Bacillus subtilis ytcI, Uncharacterized acyl--CoA ligase YtcI [C0SPB0]

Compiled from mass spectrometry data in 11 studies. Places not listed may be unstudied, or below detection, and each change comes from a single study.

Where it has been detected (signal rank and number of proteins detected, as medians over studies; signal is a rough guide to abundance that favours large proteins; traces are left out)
* spores and germinating cells [no. 120 of 1500 (1 study)]
* spores [no. 170 of 1500 (2 studies, 100 to 240)]
* pellicle biofilm [no. 520 of 2500 (1 study)]
* cultured cells [no. 530 of 1700 (7 studies, 350 to 710)]

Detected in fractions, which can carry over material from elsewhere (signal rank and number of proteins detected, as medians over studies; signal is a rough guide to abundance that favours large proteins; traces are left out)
* cultured cells, soluble fraction [no. 300 of 1700 (1 study)]